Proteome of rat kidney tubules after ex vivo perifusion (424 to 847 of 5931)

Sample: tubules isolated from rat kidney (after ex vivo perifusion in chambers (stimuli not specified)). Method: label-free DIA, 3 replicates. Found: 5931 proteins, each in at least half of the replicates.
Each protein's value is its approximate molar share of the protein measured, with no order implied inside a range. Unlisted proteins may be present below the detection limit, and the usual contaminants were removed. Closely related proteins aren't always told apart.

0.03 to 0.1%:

Anxa5
Apoo
Arpc4
Atox1
Atp6v0d1
Atp6v1f
Basp1
Cmpk1
Coq9
Crym
Ddc
Dmgdh
Ech1
Enpep
Gclm
Ghitm
Got1
Gstk1
Gsto1
Mesd
Msn
Ndufab1
Prodh2
Rab14
Rac1
Rpl13a
Rpl18a
Rpn1
Rps7
Rpsa
S100a10
Stoml2
Sub1
Tmem126a

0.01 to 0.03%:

AABR07011698.1
Abcd3
AC093995.1
Acaa1b
Acad8
Acad9
Acmsd
Aco1
Acox1
Acsl1
Acsm3
Actr2
Actr3
Acy3
Add1
Adh1
Agtrap
Akap2
Akr1b1
Alb
Aldh1l1
Alpl
Anp32b
Anxa4
Anxa6
Ap2a2
Ap2m1
Ap2s1
Apoa4
Apoe
Apool
Aprt
Arf6
Arhgap1
Arl8a
Arl8b
Arpc5
Arpc5l
Asrgl1
Atad3a
Atp2a2
Atp6v1c1
B2m
Bcat2
Bckdhb
Bdh1
Bdh2
C1qbp
Ca5b
Cald1
Capns1
Capza2
Capzb
Car12
Cbr4
Cct3
Cct4
Cct5
Cct6a
Cct7
Cct8
Cd9
Cdc42
Cdh16
Cdipt
Ces2g
Cfl1
Chmp1b2
Chmp4b
Ckmt1
Clybl
Cmbl
Cmtm4
Cnn2
Cnn3
Cnpy2
Col6a1
Coq7
Cpt2
Crip1
Crip2
Cryl1
Csrp1
Csrp2
Cstb
Cth
Ctnna1
Ctsa
Ctsb
Ctsd
Ctsh
Cubn
Cyp4a12
D2hgdh
Dab2
Dcxr
Ddt
Ddx19a
Ddx5
Decr2
Dguok
Dhfr
Dpep1
Dpp7
Dpys
Dstn
Dynll2
Eef1d
Eef1g
Ehd1
Ehhadh
Eif2s1
Eif4a1
Emc2
ENSRNOG00000069260
Epb41l3
Erlin2
Erp29
Erp44
Fam210a
Fdx1
Fhl2
Fis1
Fkbp2
Flna
Fmo3
Fmo4
Folh1
Folr1
Frrs1
Fuca1
Fus
Gabarapl2
Galm
Ganab
Gc
Gclc
Ggct
Glb1
Gldc
Glo1
Gls
Glyatl1
Glyctk
Gna11
Gnai2
Gnpda1
Gpd1
Gpd1l
Gpi
Gpx4
Gsn
Gsr
Gss
Gstm2
Gstt2
H1-4
Haao
Hagh
Hdhd3
Hexa
Hexb
Hk1
Hmga1
Hmgb2
Hnrnpa3
Hnrnpc
Hnrnpd
Hnrnph2
Hnrnpk
Hnrnpm
Hnrnpu
Hp1bp3
Hsd11b1
Hsd17b8
Hsdl2
Hsp90aa1
Hspa4
Hykk
Hyou1
Ilk
Iscu
Itgb1
Keg1
Khk
Kmo
Krt19
Krt8
L2hgdh
Lactb
Lactb2
Lama5
Lamb1
Lamb2
Lamc1
Lamp1
Lap3
Letm1
Lin7c
Lman2
Lmnb1
Lonp1
Lrpprc
Lyrm4
Macrod1
Macroh2a1
Maoa
Mfsd4b
Mgst1
Mgst3
Micos13
Mme
Mrpl12
Msra
Mt-nd5
Mtch2
Mtfp1
Mvp
Myh10
Myl9
Myo1c
Myo6
Napa
Nat8
Nat8f1
Nck1
Ncl
Ncln
Ndufa11
Ndufb1
Ndufb6
Ndufb7
Ndufv3
Nfs1
Nherf2
Nipsnap1
Nono
Nras
Nsfl1c
Nucb1
Ociad1
Opa1
Otud6b
Pa2g4
Pam16
Pbld
Pcbd1
Pccb
Pck1
Pck2
Pdcd5
Pdcd6ip
Pdhx
Pdia4
Pdk2
Pdxk
Pepd
Pgam5
Phgdh
Pkm
Plgrkt
Plpbp
Pls3
Pnp
Podxl
Por
Ppt1
Psma2
Psma4
Psmb1
Psmd4
Psme1
Psme2
Ptbp1
Pura
Q63010 Liver carboxylesterase B-1
Q642A4 UPF0598 protein C8orf82 homolog
Rab10
Rab1b
Rab2a
Rab35
Rab8a
Rack1
Rad23b
Rala
Ran
Rap1a
Rbp1
Rgn
Rmdn1
Romo1
Rpl11
Rpl12
Rpl23
Rpl24
Rpl4
Rpl4-ps1
Rpl5
Rplp0
Rpn2
Rps11
Rps15
Rps21
Rps23
Rps24
Rps28
Rras2
Rsu1
Rtcb
Rtn3
S100a11
Sacm1l
Samm50
Sar1b
Sardh
Sccpdh
Sco1
Scp2
Scpep1
Sdhd
Sec61b
Selenbp1
Set
Sfpq
Sfxn2
Sh3bgrl3
Shmt1
Slc13a3
Slc22a5
Slc22a6
Slc25a1
Slc25a12
Slc25a15
Slc25a45
Slc37a4
Slc5a12
Slc6a19
Snap23
Sncg
Snrpd2
Snx17
Snx2
Snx3
Spcs3
Srsf1
Srsf2
Srsf3
St13
Sult1c2a
Sumo3
Susd2
Synj2bp
Sypl1
Tardbp
Tbca
Tcp1
Tgm2
Thy1
Timm10
Timm21
Timm44
Tinag
Tinagl1
Tkfc
Tmed4
Tmem160
Tmod3
Tns1
Tomm5
Tpp1
Trap1
Tspan8
Tuba4a
Txn2
Txndc12
Txnrd1
Ube2l3
Ube2n
Ube2v2
Ugt1a1
Ugt1a6
Upb1
Vamp8
Vapa
Vat1
Vcl
Vcp
Wdr1
Xpnpep1
Ywhab